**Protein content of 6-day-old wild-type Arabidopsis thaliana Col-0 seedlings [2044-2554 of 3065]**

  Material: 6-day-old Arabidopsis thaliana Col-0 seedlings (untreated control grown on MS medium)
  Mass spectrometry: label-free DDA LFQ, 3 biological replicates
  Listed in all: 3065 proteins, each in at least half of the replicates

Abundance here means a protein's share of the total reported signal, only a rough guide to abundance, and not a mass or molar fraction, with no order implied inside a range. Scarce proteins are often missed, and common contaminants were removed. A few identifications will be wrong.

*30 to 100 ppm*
  AAO2 – Indole-3-acetaldehyde oxidase
  AAP19-1/AAP19-2 – AP-1 complex subunit sigma-1
  AARE – Acylamino-acid-releasing enzyme
  ACA4 – Calcium-transporting ATPase 4, plasma membrane-type
  ACP1 – Acyl carrier protein 1, chloroplastic
  AGAL1 – Alpha-galactosidase 1
  AGD9 – Probable ADP-ribosylation factor GTPase-activating protein AGD9
  APF2 – Aspartyl protease family protein 2
  APS4 – ATP sulfurylase 4, chloroplastic
  ARO2 – Armadillo repeat only 2
  ASA1 – Anthranilate synthase alpha subunit 1, chloroplastic
  At1g06690 – Uncharacterized oxidoreductase At1g06690, chloroplastic
  At1g21350 – Thioredoxin superfamily protein
  At1g36730 – Probable eukaryotic translation initiation factor 5-1
  At1g47710 – Serpin-ZX
  At1g49750 – At1g49750
  At1g55890 – Small ribosomal subunit protein mS78 (rPPR3a)
  At1g70820 – phosphoglucomutase (alpha-D-glucose-1,6-bisphosphate-dependent)
  At1g79990 – Coatomer subunit beta'-1
  At2g20280 – Zinc finger CCCH domain-containing protein 21
  At2g25430 – Putative clathrin assembly protein At2g25430
  At2g30695 – peptidylprolyl isomerase
  At2g31490 – At2g31490
  At2g44920 – Thylakoid lumenal 15 kDa protein 1, chloroplastic
  At2g45640 – Histone deacetylase complex subunit SAP18
  At3g03100 – Probable NADH dehydrogenase [ubiquinone] 1 alpha subcomplex subunit 12
  At3g07010 – Probable pectate lyase 8
  At3g13160 – Small ribosomal subunit protein mS79 (rPPR3b)
  At4g02290/At4g39000 – Endoglucanase 17
  At4g11175 – Translation initiation factor IF-1, chloroplastic
  At4g22485 – Bifunctional inhibitor/lipid-transfer protein/seed storage 2S albumin superfamily protein
  At4g27450 – AT4g27450/F27G19_50
  At4g35850 – Pentatricopeptide repeat-containing protein At4g35850, mitochondrial
  At5g02050 – At5g02050
  At5g13560 – At5g13560
  At5g15610 – Eukaryotic translation initiation factor 3 subunit M
  At5g16150 – Plastidic glucose transporter 4
  At5g21105 – L-ascorbate oxidase
  At5g35170 – Adenylate kinase 5, chloroplastic
  At5g37475 – Eukaryotic translation initiation factor 3 subunit J
  At5g42220 – AT5g42220/K5J14_2
  At5g42850 – Thioredoxin-like protein Clot
  At5g56260 – Putative 4-hydroxy-4-methyl-2-oxoglutarate aldolase 3
  AVPL1 – Pyrophosphate-energized membrane proton pump 2
  AXX17_At3g44830 – Uncharacterized protein
  BASS2 – Sodium/pyruvate cotransporter BASS2, chloroplastic
  BGAL1 – Beta-galactosidase 1
  BSL1 – Serine/threonine-protein phosphatase BSL1
  CATHB3 – Cathepsin B-like protease 3
  CBSX1 – CBS domain-containing protein CBSX1, chloroplastic
  CIP1 – COP1-interactive protein 1
  CRWN1 – Protein CROWDED NUCLEI 1
  CSE – Caffeoylshikimate esterase
  CSY2 – Citrate synthase 2, peroxisomal
  DEK4 – DEK domain-containing chromatin-associated protein 4
  DRP1E – Phragmoplastin DRP1E
  EBM – Mannosylglycoprotein endo-beta-mannosidase
  EIF(ISO)4G2 – Eukaryotic translation initiation factor isoform 4G-2
  EMB2738 – GTPase Der
  F17A17.15 – Putative RNA-binding protein
  F21O3.18 – F21O3.18 protein
  FIP1 – GEM-like protein 1
  FLAP1 – FLUCTUATING-LIGHT-ACCLIMATION protein 1, chloroplastic
  FLDH – NAD(P)-binding Rossmann-fold superfamily protein
  FLS1 – Flavonol synthase/flavanone 3-hydroxylase
  FPGS1 – Folylpolyglutamate synthase
  GBPL3 – Guanylate-binding family protein
  GET3B – ATPase GET3B
  GGH2 – Gamma-glutamyl hydrolase 2
  GPP2 – (DL)-glycerol-3-phosphatase 2
  GPT1/GPT2 – Glucose-6-phosphate/phosphate translocator 1, chloroplastic
  GRF7 – 14-3-3-like protein GF14 nu
  GSTU7 – Glutathione S-transferase U7
  GSTU8 – Glutathione S-transferase U8
  GUN4 – Tetrapyrrole-binding protein, chloroplastic
  HDT1 – Histone deacetylase HDT1
  HISN2 – Histidine biosynthesis bifunctional protein hisIE, chloroplastic
  IMB4 – ARM repeat superfamily protein
  KCS19 – 3-ketoacyl-CoA synthase 19
  LGALDH – L-galactose dehydrogenase
  MES2 – Methylesterase 2
  Mge2 – GrpE protein homolog 2, mitochondrial
  MGH6.2 – Ribosomal protein S5/Elongation factor G/III/V family protein
  MKP11.4 – Endoplasmic reticulum transmembrane protein
  MPA24.10 – 2-oxoglutarate dehydrogenase, mitochondrial
  MPK4 – Mitogen-activated protein kinase 4
  MPK6 – Mitogen-activated protein kinase 6
  MTN1 – 5'-methylthioadenosine nucleosidase
  NDB2 – External alternative NAD(P)H-ubiquinone oxidoreductase B2, mitochondrial
  NDC1 – Alternative NAD(P)H-ubiquinone oxidoreductase C1, chloroplastic/mitochondrial
  ndhU – NAD(P)H-quinone oxidoreductase subunit U, chloroplastic
  NEET – CDGSH iron-sulfur domain-containing protein NEET
  NIFS1 – Cysteine desulfurase, mitochondrial
  NRPB2 – DNA-directed RNA polymerase II subunit 2
  NUA – Nuclear-pore anchor
  OMR1 – Threonine dehydratase biosynthetic, chloroplastic
  OTU1 – OVARIAN TUMOR DOMAIN-containing deubiquitinating enzyme 1
  PAE2 – Proteasome subunit alpha type-5-B
  PFD6 – Prefoldin subunit 6
  PIRL9 – Plant intracellular Ras-group-related LRR protein 9
  PK3 – non-specific serine/threonine protein kinase
  PMAT1 – Phenolic glucoside malonyltransferase 1
  PMRT15 – Protein arginine N-methyltransferase 1.5
  PNSL3 – Photosynthetic NDH subunit of lumenal location 3, chloroplastic
  PSP – Phosphoserine phosphatase, chloroplastic
  PUX10 – Plant UBX domain-containing protein 10
  PVA11 – Vesicle-associated protein 1-1
  PYD3 – Beta-ureidopropionase
  PYR1 – Abscisic acid receptor PYR1
  RABA2C/RABA2B – Ras-related protein RABA2c
  RH53 – DEAD-box ATP-dependent RNA helicase 53, mitochondrial
  RKL1 – Probable inactive receptor kinase At1g48480
  rpoC1 – DNA-directed RNA polymerase subunit beta'
  RPP1B – Large ribosomal subunit protein P1z
  RPP2D – Large ribosomal subunit protein P2w
  SCPL29 – Serine carboxypeptidase-like 29
  SCPL8 – Serine carboxypeptidase-like 8
  SDP6 – Glycerol-3-phosphate dehydrogenase SDP6, mitochondrial
  SEC10a/SEC10b – Exocyst complex component SEC10a
  SKL1 – Probable inactive shikimate kinase like 1, chloroplastic
  SPPA – Serine protease SPPA, chloroplastic
  SPT6 – Transcription elongation factor SPT6 homolog
  SRPP – Protein SEED AND ROOT HAIR PROTECTIVE PROTEIN
  STT3A – Dolichyl-diphosphooligosaccharide--protein glycosyltransferase subunit STT3A
  STT3B – Dolichyl-diphosphooligosaccharide--protein glycosyltransferase subunit STT3B
  T12H20.10 – Phosphoenolpyruvate carboxylase family protein
  T18D12_110 – Initiation factor 4F subunit (DUF1350)
  T1B9.3 – Translation initiation factor eIF2B subunit beta
  T32B20.g – Tetratricopeptide repeat (TPR)-like superfamily protein
  TASH3 – SH3 domain-containing protein
  TEB – Protein TEEBE
  THIC – Phosphomethylpyrimidine synthase, chloroplastic
  TMN11 – Transmembrane 9 superfamily member 11
  TOL1 – TOM1-like protein 1
  UBP1C – Oligouridylate-binding protein 1C
  VPS32.2 – Vacuolar protein sorting-associated protein 32 homolog 2
  XDH1/XDH2 – Xanthine dehydrogenase 1

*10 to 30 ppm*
  AAE7 – Acetate/butyrate--CoA ligase AAE7, peroxisomal
  AAO1 – Indole-3-acetaldehyde oxidase
  ABCB19 – ABC transporter B family member 19
  ABH1 – Nuclear cap-binding protein subunit 1
  ACA11 – Putative calcium-transporting ATPase 11, plasma membrane-type
  ACP3 – Acyl carrier protein 3, chloroplastic
  ACX2 – Acyl-coenzyme A oxidase 2, peroxisomal
  AGD5 – ADP-ribosylation factor GTPase-activating protein AGD5
  AGO1 – Protein argonaute 1
  AHASS2 – Acetolactate synthase small subunit 2, chloroplastic
  AHP2 – Histidine-containing phosphotransfer protein 2
  AIR3 – Subtilisin-like protease SBT5.3
  AKR4C9 – NADPH-dependent aldo-keto reductase, chloroplastic
  ALB4 – ALBINO3-like protein 1, chloroplastic
  AMI1 – Amidase 1
  AMPD – AMP deaminase
  AP2M – AP-2 complex subunit mu
  APL3 – Glucose-1-phosphate adenylyltransferase large subunit 3, chloroplastic
  APP2 – Aminopeptidase P2
  AR401 – Protein-lysine N-methyltransferase At1g66680
  ARP2 – Large ribosomal subunit protein uL3y
  ARP4 – Actin-related protein 4
  At1g01630 – Polyphosphoinositide binding protein, putative
  At1g04430 – Probable methyltransferase PMT8
  At1g05350 – Ubiquitin-like modifier-activating enzyme 5
  At1g06900 – Nardilysin-like
  At1g08160 – Uncharacterized protein At1g08160
  At1g09740 – Adenine nucleotide alpha hydrolases-like superfamily protein
  At1g14650 – Probable splicing factor 3A subunit 1
  At1g14710 – Hydroxyproline-rich glycoprotein family protein
  At1g15730 – At1g15730/F7H2_7
  At1g21670 – DPP6 amino-terminal domain protein
  At1g22430 – Alcohol dehydrogenase-like 1
  At1g22440 – Alcohol dehydrogenase-like 2
  At1g23130 – At1g23130/T26J12_10
  At1g24050 – At1g24050/T23E23_11
  At1g26460 – Pentatricopeptide repeat-containing protein At1g26460, mitochondrial
  At1g27030 – 2-oxoadipate dioxygenase/decarboxylase
  At1g27190 – Probable inactive receptor kinase At1g27190
  At1g27530 – Ubiquitin-fold modifier-conjugating enzyme 1
  At1g28580 – GDSL esterase/lipase At1g28580
  At1g33600 – Leucine-rich repeat (LRR) family protein
  At1g33811 – GDSL esterase/lipase At1g33811
  At1g43190 – Polypyrimidine tract-binding protein homolog 3
  At1g50920 – Nucleolar GTP-binding protein 1
  At1g61730 – Probable transcription factor At1g61730
  At1g65010 – Putative WEB family protein At1g65010, chloroplastic
  At1g66530 – Arginine--tRNA ligase, cytoplasmic
  At1g69510 – cAMP-regulated phosphoprotein 19-related protein
  At1g73180 – Eukaryotic translation initiation factor 2A
  At1g76140 – Prolyl endopeptidase
  At2g02510/At1g14450 – NADH dehydrogenase [ubiquinone] 1 beta subcomplex subunit 3-A
  At2g17340 – Damage-control phosphatase At2g17340
  At2g21960 – Expressed protein
  At2g24420 – AT2G24420 protein
  At2g24580 – Probable sarcosine oxidase
  At2g26230 – Uricase
  At2g26340 – Expressed protein
  At2g33845 – Expressed protein
  At2g36290 – Alpha/beta-Hydrolases superfamily protein
  At2g38710 – Uncharacterized protein At2g38710
  At2g38770 – Uncharacterized protein At2g38770
  At2g39960 – Signal peptidase complex subunit 2
  At2g43770 – At2g43770
  At2g46140 – Desiccation-related protein At2g46140
  At3g01520 – Universal stress protein A-like protein
  At3g02770 – Putative 4-hydroxy-4-methyl-2-oxoglutarate aldolase 1
  At3g03060 – P-loop containing nucleoside triphosphate hydrolases superfamily protein
  At3g04830 – ER membrane protein complex subunit 2
  At3g14220 – GDSL esterase/lipase At3g14220
  At3g15980 – Coatomer subunit beta'-3
  At3g19340 – Aminopeptidase (DUF3754)
  At3g25545 – AT3g25550/MWL2_17
  At3g62310 – Probable pre-mRNA-splicing factor ATP-dependent RNA helicase DEAH2
  At3g63540 – Thylakoid lumenal 19 kDa protein, chloroplastic
  At4g15545 – Uncharacterized protein At4g15545
  At4g20830 – Berberine bridge enzyme-like 19
  At4g21620 – Glycine-rich protein
  At4g22490 – Bifunctional inhibitor/lipid-transfer protein/seed storage 2S albumin superfamily protein
  At4g22517 – Bifunctional inhibitor/lipid-transfer protein/seed storage 2S albumin superfamily protein
  At4g23620 – Ribosomal protein L25/Gln-tRNA synthetase, anti-codon-binding domain-containing protein
  At4g24330 – At4g24330
  At4g24930 – Thylakoid lumenal 17.9 kDa protein, chloroplastic
  At4g26910 – Dihydrolipoyllysine-residue succinyltransferase component of 2-oxoglutarate dehydrogenase complex 2, mitochondrial
  At4g28706 – At4g29227
  At4g28780 – GDSL esterase/lipase At4g28780
  At4g29690 – Alkaline-phosphatase-like family protein
  At4g30140 – GDSL esterase/lipase At4g30140
  At4g30220 – Probable small nuclear ribonucleoprotein F
  At4g30310 – FGGY carbohydrate kinase domain-containing protein
  At4g33625 – At4g33625
  At4g33640 – Costars family protein At4g33640
  At4g36390 – CDK5RAP1-like protein
  At4g36680 – Small ribosomal subunit protein mL103 (rPPR7)
  At4g36750 – Probable NAD(P)H dehydrogenase (quinone) FQR1-like 2
  At4g39280 – Phenylalanine--tRNA ligase alpha subunit, cytoplasmic
  At5g01210 – AT5g01210/F7J8_190
  At5g02740 – Ribosomal protein S24e family protein
  At5g02940 – Putative ion channel POLLUX-like 1
  At5g05670 – Signal recognition particle receptor subunit beta
  At5g07340 – Calnexin homolog 2
  At5g11900 – Translation machinery-associated protein 22
  At5g13360 – Auxin reponsive-like protein
  At5g14030 – Translocon-associated protein subunit beta
  At5g18400 – Anamorsin homolog
  At5g23400 – Disease resistance protein-like
  At5g24710 – Uncharacterized protein At5g24710
  At5g27450 – Mevalonate kinase
  At5g34940 – Heparanase-like protein 3
  At5g40420 – Oleosin 21.2 kDa
  At5g45170 – At5g45170
  At5g52970 – Thylakoid lumenal 15.0 kDa protein 2, chloroplastic
  At5g59250 – D-xylose-proton symporter-like 3, chloroplastic
  At5g64460 – Phosphoglycerate mutase-like protein 1
  ATHX – Thioredoxin X, chloroplastic
  ATO – Splicing factor SF3a60 homolog
  ATR2 – NADPH--cytochrome P450 reductase 2
  AXX17_At1g18620 – Serine/threonine-protein phosphatase 2A 55 kDa regulatory subunit B
  AXX17_At2g22670 – ARM repeat superfamily protein
  AXX17_At3g32040 – Uncharacterized protein
  AXX17_At3g55830 – AB hydrolase-1 domain-containing protein
  AXX17_At5g47660 – (thale cress) hypothetical protein
  BCAT4 – Methionine aminotransferase BCAT4
  BCAT5 – Branched-chain-amino-acid aminotransferase 5, chloroplastic
  BETAA-AD – Beta-adaptin-like protein A
  BGAL8 – Beta-galactosidase 8
  BGLU19 – Beta-glucosidase 19
  BGLU26 – Beta-glucosidase 26, peroxisomal
  BGLU42 – Beta-glucosidase 42
  BRO1 – Vacuolar-sorting protein BRO1
  BSK1 – Serine/threonine-protein kinase BSK1
  BSK7 – Serine/threonine-protein kinase BSK7
  CBF5 – H/ACA ribonucleoprotein complex subunit 4
  CBSCBS2 – SNF1-related protein kinase regulatory subunit gamma-1-like
  CCP1 – At2g34560
  CDA1 – Cytidine deaminase 1
  CDC5 – Cell division cycle 5-like protein
  CDI – Protein CDI
  CFIS2 – Pre-mRNA cleavage factor Im 25 kDa subunit 2
  ChiC – Class V chitinase
  CHL – Chloroplastic lipocalin
  CLD1 – Alpha/beta-Hydrolases superfamily protein
  COG2 – Conserved oligomeric Golgi complex subunit 2
  COG7 – Conserved oligomeric Golgi complex subunit 7
  COX5B-1 – Cytochrome c oxidase subunit 5b-1, mitochondrial
  CPK5 – Calcium-dependent protein kinase 5
  CRL1 – NAD(P)-binding Rossmann-fold superfamily protein
  CSN5A – COP9 signalosome complex subunit 5a
  CSP3 – Cold shock domain-containing protein 3
  CTEXP – Kinase family with ARM repeat domain-containing protein
  CuAOzeta – Amine oxidase [copper-containing] zeta, peroxisomal
  CYP51G1 – Sterol 14-demethylase
  CYP83A1 – Cytochrome P450 83A1
  CYP86A2 – Cytochrome P450 86A2
  CYSD1 – Bifunctional L-3-cyanoalanine synthase/cysteine synthase D1
  CYTC-2 – Cytochrome c-2
  DCP5 – Protein decapping 5
  DEGP7 – Protease Do-like 7
  DEK2 – DEK domain-containing chromatin-associated protein 2
  DIR6 – Dirigent protein 6
  DJA6 – Chaperone protein dnaJ A6, chloroplastic
  DPE1 – 4-alpha-glucanotransferase DPE1, chloroplastic/amyloplastic
  DRP3B – Dynamin-related protein 3B
  DSK2A – Ubiquitin domain-containing protein DSK2a
  DUT – Deoxyuridine 5'-triphosphate nucleotidohydrolase
  EFTS – Elongation factor Ts, mitochondrial
  EIF2A – Eukaryotic translation initiation factor 2 subunit alpha
  EIF6-2 – Eukaryotic translation initiation factor 6-2
  EPSIN1 – Clathrin interactor EPSIN 1
  EPSIN2 – Clathrin interactor EPSIN 2
  ERD7 – Protein EARLY-RESPONSIVE TO DEHYDRATION 7, chloroplastic
  EXO70A1 – Exocyst complex component EXO70A1
  F11C1_110 – Anthranilate N-hydroxycinnamoyl/benzoyltransferase-like protein
  F15E12.10 – Eukaryotic translation initiation factor 3 subunit J
  F1N13_50 – Uncharacterized protein F1N13_50
  F22G10.8 – At1g53640/F22G10.8
  F23O10.17 – At1g69250
  F24G16.250 – Nucleic acid-binding, OB-fold-like protein
  F27H5_130 – Palmitoyl-protein thioesterase 1
  F3O9.2 – F3O9.2 protein
  F4F15.340 – AT3g52230/F4F15_340
  F7A10.9 – At1g55160/T7N22.11
  F9F8.12 – Outer membrane OMP85 family protein
  FAX1 – Protein FATTY ACID EXPORT 1, chloroplastic
  FAX2 – Protein FATTY ACID EXPORT 2, chloroplastic
  FER – Receptor-like protein kinase FERONIA
  FKBP15-1 – Peptidyl-prolyl cis-trans isomerase FKBP15-1
  FKBP17-2 – Peptidyl-prolyl cis-trans isomerase FKBP17-2, chloroplastic
  FLN2 – Fructokinase-like 2, chloroplastic
  FLR1 – Leucine-rich repeat protein FLOR 1
  FPS2 – Farnesyl pyrophosphate synthase 2
  FTRC – Ferredoxin-thioredoxin reductase catalytic chain, chloroplastic
  FTSH3/FTSH10 – ATP-dependent zinc metalloprotease FTSH 3, mitochondrial
  GAE6/GAE5/GAE4 – UDP-glucuronate 4-epimerase 6
  GC1 – Epimerase family protein SDR39U1 homolog, chloroplastic
  GC6 – Golgin candidate 6
  GDPD5 – Glycerophosphodiester phosphodiesterase GDPD5
  GH3.15 – Indole-3-acetic acid-amido synthetase GH3.15
  GLCNAC1PUT1 – UDP-N-acetylglucosamine diphosphorylase 1
  GRH1 – GRR1-like protein 1
  GSTL2 – Glutathione S-transferase L2, chloroplastic
  GSTU16 – Glutathione S-transferase U16
  GYRBC – DNA gyrase subunit B, chloroplastic
  HBP1 – At1g17100
  HEMA1 – Glutamyl-tRNA reductase 1, chloroplastic
  HIPL1 – HIPL1 protein
  HIT4 – Protein HEAT INTOLERANT 4
  HLB1 – Protein HLB1
  HMGB4 – High mobility group B protein 4
  HSP70-15 – Heat shock 70 kDa protein 15
  IBR3 – Probable acyl-CoA dehydrogenase IBR3
  IGMT4 – Indole glucosinolate O-methyltransferase 4
  IVD – Isovaleryl-CoA dehydrogenase, mitochondrial
  JAL10 – Jacalin-related lectin 10
  KEA1 – K(+) efflux antiporter 1, chloroplastic
  KING1 – SNF1-related protein kinase regulatory subunit gamma-1
  LAC7 – Laccase-7
  LACS1 – Long chain acyl-CoA synthetase 1
  LACS2 – Long chain acyl-CoA synthetase 2
  LACS7 – Long chain acyl-CoA synthetase 7, peroxisomal
  LHCB4.3 – Chlorophyll a-b binding protein CP29.3, chloroplastic
  LPA1 – Protein LOW PSII ACCUMULATION 1, chloroplastic
  LPAT1 – 1-acyl-sn-glycerol-3-phosphate acyltransferase LPAT1, chloroplastic
  LPAT2 – 1-acyl-sn-glycerol-3-phosphate acyltransferase 2
  LRR-RLK – Probable leucine-rich repeat receptor-like serine/threonine-protein kinase At3g14840
  LRX3 – Leucine-rich repeat extensin-like protein 3
  LSM3B/LSM3A – Sm-like protein LSM3B
  LYSA1 – Diaminopimelate decarboxylase 1, chloroplastic
  MAGL16 – Alpha/beta-Hydrolases superfamily protein
  MAP1A – Methionine aminopeptidase 1A
  MDB19.5 – Alpha/beta-Hydrolases superfamily protein
  MEE13.8 – P-loop containing nucleoside triphosphate hydrolases superfamily protein
  MFB13.23 – Cf-5 disease resistance protein-like
  MJK13.11 – AT3g15450/MJK13_11
  MNJ8.18 – AT5g37360/MNJ8_150
  MOP10.6 – Outer membrane OMP85 family protein
  MPC4 – Mitochondrial pyruvate carrier 4
  MRF1 – MA3 DOMAIN-CONTAINING TRANSLATION REGULATORY FACTOR 1
  MSD2 – Superoxide dismutase [Mn] 2, mitochondrial
  MSJ1.9 – 2-nitropropane dioxygenase-like protein
  MSSP1 – Monosaccharide-sensing protein 1
  MTK – Methylthioribose kinase
  MUK11.15 – Nuclear transport factor 2 (NTF2) family protein
  MURE – UDP-N-acetylmuramoyl-L-alanyl-D-glutamate--2,6-diaminopimelate ligase MurE homolog, chloroplastic
  NAPRT1 – Nicotinate phosphoribosyltransferase 1
  NFS2 – Cysteine desulfurase 1, chloroplastic
  NOT11 – CCR4-NOT transcription complex subunit 11
  NSP2 – Thiohydroximate-O-sulfate sulfur/sulfate-lyase (nitrile-forming) NSP2
  OEP162 – Outer envelope pore protein 16-2, chloroplastic
  OL2 – Oleosin 20.3 kDa
  OTU5 – OVARIAN TUMOR DOMAIN-containing deubiquitinating enzyme 5
  OVA7 – Serine--tRNA ligase, chloroplastic/mitochondrial
  P4H5 – Prolyl 4-hydroxylase 5
  PAD2 – Proteasome subunit alpha type-7-B
  PAE3 – Pectin acetylesterase 3
  PAPP5 – Serine/threonine-protein phosphatase 5
  PBP2 – PYK10-binding protein 2
  PDE327 – FAD/NAD(P)-binding oxidoreductase family protein
  PDIL2-2 – Protein disulfide-isomerase like 2-2
  PDR2 – Probable manganese-transporting ATPase PDR2
  PER37 – Peroxidase 37
  PER39 – Peroxidase 39
  PER42 – Peroxidase 42
  PER72 – Peroxidase 72
  PERK1 – Proline-rich receptor-like protein kinase PERK1
  PEX22 – Peroxisome biogenesis protein 22
  PGDH2 – D-3-phosphoglycerate dehydrogenase 2, chloroplastic
  PGDH3 – D-3-phosphoglycerate dehydrogenase 3, chloroplastic
  PHB4 – Prohibitin-4, mitochondrial
  PHT2-1 – Inorganic phosphate transporter 2-1, chloroplastic
  PIN3 – Auxin efflux carrier component 3
  PIP1-5 – Probable aquaporin PIP1-5
  PKP3 – Plastidial pyruvate kinase 3, chloroplastic
  PMK – Phosphomevalonate kinase, peroxisomal
  PPOX2 – Protoporphyrinogen oxidase 2, chloroplastic/mitochondrial
  PRMT10 – Protein arginine N-methyltransferase PRMT10
  PRMT11 – Protein arginine N-methyltransferase 1.1
  PRMT14 – Probable histone-arginine methyltransferase 1.4
  PRS5 – Ribose-phosphate pyrophosphokinase 5, chloroplastic
  PSA3 – Photosystem I assembly factor PSA3, chloroplastic
  PTAC10 – Protein PLASTID TRANSCRIPTIONALLY ACTIVE 10
  PTAC3 – Plastid transcriptionally active 3
  PTC52 – Protochlorophyllide-dependent translocon component 52, chloroplastic
  PTEN2A – Phosphatidylinositol 3,4,5-trisphosphate 3-phosphatase and protein-tyrosine-phosphatase PTEN2A
  PTI11 – PTI1-like tyrosine-protein kinase 1
  PUB1 – Probable ubiquitin conjugation factor E4
  PURA1 – Transcription factor Pur-alpha 1
  PXN – Peroxisomal nicotinamide adenine dinucleotide carrier
  PYL1 – Abscisic acid receptor PYL1
  QS – Quinolinate synthase, chloroplastic
  RABA1A – Ras-related protein RABA1a
  RABA4B – Ras-related protein RABA4b
  RABB1B – Ras-related protein RABB1b
  RAD23C – Ubiquitin receptor RAD23c
  RANBP1B – Ran-binding protein 1 homolog b
  RBD1 – RNA-binding (RRM/RBD/RNP motifs) family protein
  RBP45A – Polyadenylate-binding protein RBP45A
  RBP45C – Polyadenylate-binding protein RBP45C
  RBP47A – Polyadenylate-binding protein RBP47A
  REC3 – Protein REDUCED CHLOROPLAST COVERAGE 3
  RER3 – Protein RETICULATA-RELATED 3, chloroplastic
  RH26 – DEAD-box ATP-dependent RNA helicase 26
  RH47 – DEAD-box ATP-dependent RNA helicase 47, mitochondrial
  RHIP1 – RGS1-HXK1-interacting protein 1
  RLP51 – Receptor-like protein 51
  RNC1 – Ribonuclease III domain-containing protein RNC1, chloroplastic
  RP1 – Pyruvate, phosphate dikinase regulatory protein 1, chloroplastic
  RPL19B – Large ribosomal subunit protein eL19z
  RPL19C – Large ribosomal subunit protein eL19y
  RPN13 – 26S proteasome regulatory subunit RPN13
  RPN3B – 26S proteasome non-ATPase regulatory subunit 3 homolog B
  RPS21B – Small ribosomal subunit protein eS21z
  RRP42 – Ribosomal RNA-processing protein 42
  RS41/RS40 – Serine/arginine-rich splicing factor RS41
  RTNLB3 – Reticulon-like protein B3
  SBTI1.1 – Subtilisin-like protease SBT1.1
  SC35 – Serine/arginine-rich splicing factor SC35
  SCPL24 – Serine carboxypeptidase 24
  SCPL35 – Serine carboxypeptidase-like 35
  SCPL49 – Serine carboxypeptidase-like 49
  SEC15B – Exocyst complex component SEC15B
  SEC5A – Exocyst complex component SEC5A
  SEC6 – Exocyst complex component SEC6
  SEC61G2/SEC61G1 – Protein transport protein Sec61 subunit gamma-2
  SEC8 – Exocyst complex component SEC8
  SFR2 – Galactolipid galactosyltransferase SFR2, chloroplastic
  SG1 – protein SLOW GREEN 1, chloroplastic
  SPR1 – Protein SPIRAL1
  SQS1 – Squalene synthase 1
  SR34 – Serine/arginine-rich-splicing factor SR34
  SRK2D/SRK2I/SRK2E – Serine/threonine-protein kinase SRK2D
  SRK2G/SRK2H – Serine/threonine-protein kinase SRK2G
  STN8 – Serine/threonine-protein kinase STN8, chloroplastic
  STR2 – Thiosulfate/3-mercaptopyruvate sulfurtransferase 2
  SYT5 – Synaptotagmin-5
  T10F20.7 – T10F20.7 protein
  T11I11.160 – AT4g34920/F11I11_160
  T19F6.7 – T19F6.7 protein
  T1B9.1 – glucan endo-1,3-beta-D-glucosidase
  T22P22_200 – At5g11810
  T8B10_110 – At3g60450
  TAAC – Thylakoid ADP,ATP carrier protein, chloroplastic
  TAT – Tyrosine aminotransferase
  TIC20-II – Protein TIC 20-II, chloroplastic
  TIC56 – Protein TIC 56, chloroplastic
  TIM10 – Mitochondrial import inner membrane translocase subunit TIM10
  TIM44-2 – Mitochondrial import inner membrane translocase subunit TIM44-2
  TIM9 – Mitochondrial import inner membrane translocase subunit TIM9
  TML – At5g57460
  TMN8 – Transmembrane 9 superfamily member 8
  TOL9 – TOM1-like protein 9
  TOM20-3 – Mitochondrial import receptor subunit TOM20-3
  TOPP2/TOPP5 – Serine/threonine-protein phosphatase PP1 isozyme 2
  TRS130 – Trafficking protein particle complex II-specific subunit 130 homolog
  TUBB1 – Tubulin beta-1 chain
  UBP13 – Ubiquitin C-terminal hydrolase 13
  UCH2 – Ubiquitin carboxyl-terminal hydrolase 2
  UEV1D – Ubiquitin-conjugating enzyme E2 variant 1D
  UGT72B1 – UDP-glycosyltransferase 72B1
  UGT74F2 – UDP-glycosyltransferase 74F2
  UGT75D1 – UDP-glycosyltransferase 75D1
  UREG – Urease accessory protein G
  URH2 – Probable uridine nucleosidase 2
  UXS1 – UDP-glucuronic acid decarboxylase 1
  VAC14 – Protein VAC14 homolog
  VDAC4 – Mitochondrial outer membrane protein porin 4
  VPS26A – Vacuolar protein sorting-associated protein 26A
  VPS35A – Vacuolar protein sorting-associated protein 35A
  WDL4 – Protein WVD2-like 4
  WLIM1 – LIM domain-containing protein WLIM1
  XTH18 – Probable xyloglucan endotransglucosylase/hydrolase protein 18
  XTH32 – Probable xyloglucan endotransglucosylase/hydrolase protein 32
  Y14 – RNA-binding protein Y14
  ycf3 – Photosystem I assembly protein Ycf3